Title: Chaetomium thermophilum CTHT_0005350 – HECT-type E3 ubiquitin transferase

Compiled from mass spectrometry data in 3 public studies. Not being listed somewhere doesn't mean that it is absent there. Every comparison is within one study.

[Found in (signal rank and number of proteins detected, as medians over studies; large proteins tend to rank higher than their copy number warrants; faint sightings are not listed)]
- cultured cells; no. 1000 of 5000 (1 study)
- mycelium; no. 1000 of 3700 (1 study)

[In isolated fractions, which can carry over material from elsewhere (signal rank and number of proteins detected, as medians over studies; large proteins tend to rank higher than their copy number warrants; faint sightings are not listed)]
- cultured cells, high-molecular-weight SEC fractions; no. 320 of 3000 (1 study)